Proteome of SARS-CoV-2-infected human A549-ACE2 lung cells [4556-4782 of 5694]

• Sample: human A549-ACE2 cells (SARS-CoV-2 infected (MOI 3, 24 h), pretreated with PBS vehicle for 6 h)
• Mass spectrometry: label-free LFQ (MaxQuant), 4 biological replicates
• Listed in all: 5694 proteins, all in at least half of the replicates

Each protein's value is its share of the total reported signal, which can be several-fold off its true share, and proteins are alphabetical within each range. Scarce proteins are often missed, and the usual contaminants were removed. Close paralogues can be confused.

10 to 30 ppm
• AARS2, Alanine--tRNA ligase, mitochondrial
• ABHD16A, Phosphatidylserine lipase ABHD16A
• ACSF3, Malonate--CoA ligase ACSF3, mitochondrial
• ACTR5, Actin-related protein 5
• AKAP10, A-kinase anchor protein 10, mitochondrial
• ALG9, Alpha-1,2-mannosyltransferase ALG9
• AMDHD2, N-acetylglucosamine-6-phosphate deacetylase
• ANAPC10, Anaphase-promoting complex subunit 10
• AP1G2, AP-1 complex subunit gamma-like 2
• ARL8A, ADP-ribosylation factor-like protein 8A
• ASCC1, Activating signal cointegrator 1 complex subunit 1
• ASL, Argininosuccinate lyase
• ATF2, Cyclic AMP-dependent transcription factor ATF-2
• ATG12, Ubiquitin-like protein ATG12
• ATG4B, Cysteine protease ATG4B
• ATP2C1, Calcium-transporting ATPase type 2C member 1
• ATR, Serine/threonine-protein kinase ATR
• ATXN7L3B, Ataxin-7-like protein 3B
• AVEN, Cell death regulator Aven
• BLOC1S4, Biogenesis of lysosome-related organelles complex 1 subunit 4
• BSDC1, BSD domain-containing protein 1
• BUB1B, Mitotic checkpoint serine/threonine-protein kinase BUB1 beta
• C12orf57, Protein C10
• C2CD5, C2 domain-containing protein 5
• C5orf22, UPF0489 protein C5orf22
• CASKIN2, Caskin-2
• CASP2, Caspase-2
• CBL, E3 ubiquitin-protein ligase CBL
• CCDC90B, Coiled-coil domain-containing protein 90B, mitochondrial
• CCNY, Cyclin-Y
• CDC20, Cell division cycle protein 20 homolog
• CDK2AP1, Cyclin-dependent kinase 2-associated protein 1
• CDKN1B, Cyclin-dependent kinase inhibitor 1B
• CEP131, Centrosomal protein of 131 kDa
• CFAP298, Cilia- and flagella-associated protein 298
• CGAS, Cyclic GMP-AMP synthase
• CHD8, Chromodomain-helicase-DNA-binding protein 8
• CNNM4, Metal transporter CNNM4
• COG1, Conserved oligomeric Golgi complex subunit 1
• COL18A1, Collagen alpha-1(XVIII) chain
• COQ3, Ubiquinone biosynthesis O-methyltransferase, mitochondrial
• CPNE2, Copine-2
• CSGALNACT1, Chondroitin sulfate N-acetylgalactosaminyltransferase 1
• DCDC2, Doublecortin domain-containing protein 2
• DDX55, ATP-dependent RNA helicase DDX55
• DDX59, Probable ATP-dependent RNA helicase DDX59
• DGAT1, Diacylglycerol O-acyltransferase 1
• DGUOK, Deoxyguanosine kinase, mitochondrial
• DHX32, Putative pre-mRNA-splicing factor ATP-dependent RNA helicase DHX32
• DHX33, ATP-dependent RNA helicase DHX33
• DNAJC19, Mitochondrial import inner membrane translocase subunit TIM14
• DNAJC25, DnaJ homolog subfamily C member 25
• DSCC1, Sister chromatid cohesion protein DCC1
• DSN1, Kinetochore-associated protein DSN1 homolog
• DTWD2, tRNA-uridine aminocarboxypropyltransferase 2
• DUSP11, RNA/RNP complex-1-interacting phosphatase
• EEF2K, Eukaryotic elongation factor 2 kinase
• EHHADH, Peroxisomal bifunctional enzyme
• EP400, E1A-binding protein p400
• EPCAM, Epithelial cell adhesion molecule
• EPHX2, Bifunctional epoxide hydrolase 2
• EPN2, Epsin-2
• ERRFI1, ERBB receptor feedback inhibitor 1
• EXOC6, Exocyst complex component 6
• EXOG, Nuclease EXOG, mitochondrial
• FAM120C, Constitutive coactivator of PPAR-gamma-like protein 2
• FAM83D, Protein FAM83D
• FAM8A1, Protein FAM8A1
• FAS, Tumor necrosis factor receptor superfamily member 6
• FBXO30, F-box only protein 30
• FERMT1, Fermitin family homolog 1
• FHIP2A, FHF complex subunit HOOK interacting protein 2A
• FOSL2, Fos-related antigen 2
• FRG1, Protein FRG1
• FRMD8, FERM domain-containing protein 8
• GALNS, N-acetylgalactosamine-6-sulfatase
• GALNT4, Polypeptide N-acetylgalactosaminyltransferase 4
• GALT, Galactose-1-phosphate uridylyltransferase
• GCNT3, Beta-1,3-galactosyl-O-glycosyl-glycoprotein beta-1,6-N-acetylglucosaminyltransferase 3
• GCSH, Glycine cleavage system H protein, mitochondrial
• GDPGP1, GDP-D-glucose phosphorylase 1
• GGPS1, Geranylgeranyl pyrophosphate synthase
• GIGYF1, GRB10-interacting GYF protein 1
• GLE1, mRNA export factor GLE1
• GM2A, Ganglioside GM2 activator
• GPATCH1, G patch domain-containing protein 1
• HACL1, 2-hydroxyacyl-CoA lyase 1
• HDAC4, Histone deacetylase 4
• HDHD2, Haloacid dehalogenase-like hydrolase domain-containing protein 2
• HEATR3, HEAT repeat-containing protein 3
• HGFAC, Hepatocyte growth factor activator serine protease
• HPS3, BLOC-2 complex member HPS3
• HSPA13, Heat shock 70 kDa protein 13
• IFT172, Intraflagellar transport protein 172 homolog
• IRS2, Insulin receptor substrate 2
• ITM2C, Integral membrane protein 2C
• ITSN2, Intersectin-2
• KCNAB2, Voltage-gated potassium channel subunit beta-2
• KHDC4, KH homology domain-containing protein 4
• KIAA2013, Uncharacterized protein KIAA2013
• KIF1B, Kinesin-like protein KIF1B
• KLC4, Kinesin light chain 4
• KRI1, Protein KRI1 homolog
• LPCAT2, Lysophosphatidylcholine acyltransferase 2
• LRP8, Low-density lipoprotein receptor-related protein 8
• MACROD1, ADP-ribose glycohydrolase MACROD1
• MAPRE3, Microtubule-associated protein RP/EB family member 3
• MASTL, Serine/threonine-protein kinase greatwall
• MDC1, Mediator of DNA damage checkpoint protein 1
• MED20, Mediator of RNA polymerase II transcription subunit 20
• MED28, Mediator of RNA polymerase II transcription subunit 28
• METTL26, Methyltransferase-like 26
• MFSD12, Major facilitator superfamily domain-containing protein 12
• MGMT, Methylated-DNA--protein-cysteine methyltransferase
• MICALL1, MICAL-like protein 1
• MIDEAS, Mitotic deacetylase-associated SANT domain protein
• MIER1, Mesoderm induction early response protein 1
• MIF4GD, MIF4G domain-containing protein
• MIOS, GATOR2 complex protein MIOS
• MITD1, MIT domain-containing protein 1
• MRPL18, Large ribosomal subunit protein uL18m
• MRPS15, Small ribosomal subunit protein uS15m
• MSRB2, Methionine-R-sulfoxide reductase B2, mitochondrial
• MUL1, Mitochondrial ubiquitin ligase activator of NFKB 1
• MYO10, Unconventional myosin-X
• MYO9B, Unconventional myosin-IXb
• NACC1, Nucleus accumbens-associated protein 1
• NAF1, H/ACA ribonucleoprotein complex non-core subunit NAF1
• NCAPG2, Condensin-2 complex subunit G2
• NCBP3, Nuclear cap-binding protein subunit 3
• NCOA3, Nuclear receptor coactivator 3
• NEDD1, Protein NEDD1
• NEK7, Serine/threonine-protein kinase Nek7
• NF1, Neurofibromin
• NGLY1, Peptide-N(4)-(N-acetyl-beta-glucosaminyl)asparagine amidase
• NSD2, Histone-lysine N-methyltransferase NSD2
• NSD3, Histone-lysine N-methyltransferase NSD3
• NT5DC2, 5'-nucleotidase domain-containing protein 2
• NTAQ1, Protein N-terminal glutamine amidohydrolase
• NVL, Nuclear valosin-containing protein-like
• OTUD7B/OTUD7A, OTU domain-containing protein 7B
• P3H2, Prolyl 3-hydroxylase 2
• PARP14, Protein mono-ADP-ribosyltransferase PARP14
• PCCA, Propionyl-CoA carboxylase alpha chain, mitochondrial
• PCIF1, mRNA (2'-O-methyladenosine-N(6)-)-methyltransferase
• PDPK1/PDPK2P, 3-phosphoinositide-dependent protein kinase 1
• PHF3, PHD finger protein 3
• PHYH, Phytanoyl-CoA dioxygenase, peroxisomal
• PIAS1, E3 SUMO-protein ligase PIAS1
• PKP2, Plakophilin-2
• PLAU, Urokinase-type plasminogen activator
• PLBD2, Putative phospholipase B-like 2
• PLD1, Phospholipase D1
• PLD2, Phospholipase D2
• PLPP1, Phospholipid phosphatase 1
• POU2F1/POU2F2, POU domain, class 2, transcription factor 1
• PPAT, Amidophosphoribosyltransferase
• PPIC, Peptidyl-prolyl cis-trans isomerase C
• PPIL2, RING-type E3 ubiquitin-protein ligase PPIL2
• PPP1R18, Phostensin
• PREPL, Prolyl endopeptidase-like
• PRPF39, Pre-mRNA-processing factor 39
• PTPN9, Tyrosine-protein phosphatase non-receptor type 9
• Q6ZSR9, Uncharacterized protein FLJ45252
• RASSF2, Ras association domain-containing protein 2
• RBM33, RNA-binding protein 33
• RELB, Transcription factor RelB
• SAMHD1, Deoxynucleoside triphosphate triphosphohydrolase SAMHD1
• SERINC3, Serine incorporator 3
• SETDB1, Histone-lysine N-methyltransferase SETDB1
• SGF29, SAGA-associated factor 29
• SH3D19, SH3 domain-containing protein 19
• SIL1, Nucleotide exchange factor SIL1
• SIRT1, NAD-dependent protein deacetylase sirtuin-1
• SLFN5, Schlafen family member 5
• SMC5, Structural maintenance of chromosomes protein 5
• SMPD2, Sphingomyelin phosphodiesterase 2
• SNX18, Sorting nexin-18
• SNX4, Sorting nexin-4
• SPATA20, Spermatogenesis-associated protein 20
• SPIN1, Spindlin-1
• SPINDOC, Spindlin interactor and repressor of chromatin-binding protein
• SRBD1, S1 RNA-binding domain-containing protein 1
• STBD1, Starch-binding domain-containing protein 1
• STX18, Syntaxin-18
• SUGP1, SURP and G-patch domain-containing protein 1
• SYNJ2, Synaptojanin-2
• TAB1, TGF-beta-activated kinase 1 and MAP3K7-binding protein 1
• TFPI, Tissue factor pathway inhibitor
• TGFBR1, TGF-beta receptor type-1
• THYN1, Thymocyte nuclear protein 1
• TMEM120A, Transmembrane protein 120A
• TMEM87A, Transmembrane protein 87A
• TNS4, Tensin-4
• TOM1L2, TOM1-like protein 2
• TP53BP2, Apoptosis-stimulating of p53 protein 2
• TRABD, TraB domain-containing protein
• TRIM26, Tripartite motif-containing protein 26
• TRIM33, E3 ubiquitin-protein ligase TRIM33
• TRMT61B, tRNA (adenine(58)-N(1))-methyltransferase, mitochondrial
• TRUB2, Pseudouridylate synthase TRUB2, mitochondrial
• TSC22D1, TSC22 domain family protein 1
• TSEN2, tRNA-splicing endonuclease subunit Sen2
• TTI2, TELO2-interacting protein 2
• TUBGCP4, Gamma-tubulin complex component 4
• TUT7, Terminal uridylyltransferase 7
• UBAC2, Ubiquitin-associated domain-containing protein 2
• UBE2D1/UBE2D4, Ubiquitin-conjugating enzyme E2 D1
• UBR2, E3 ubiquitin-protein ligase UBR2
• UQCC1, Ubiquinol-cytochrome c reductase complex assembly factor 1
• USP33, Ubiquitin carboxyl-terminal hydrolase 33
• VPS13A, Intermembrane lipid transfer protein VPS13A
• VPS36, Vacuolar protein-sorting-associated protein 36
• VPS41, Vacuolar protein sorting-associated protein 41 homolog
• WAPL, Wings apart-like protein homolog
• WDR91, WD repeat-containing protein 91
• WIPI2, WD repeat domain phosphoinositide-interacting protein 2
• WTAP, Pre-mRNA-splicing regulator WTAP
• XRN1, 5'-3' exoribonuclease 1
• ZC3H8, Zinc finger CCCH domain-containing protein 8
• ZFAND1, AN1-type zinc finger protein 1
• ZFP36L2, mRNA decay activator protein ZFP36L2
• ZFYVE16, Zinc finger FYVE domain-containing protein 16
• ZNF24, Zinc finger protein 24
• ZNF280C, Zinc finger protein 280C
• ZNF830, Zinc finger protein 830
• ZZEF1, Zinc finger ZZ-type and EF-hand domain-containing protein 1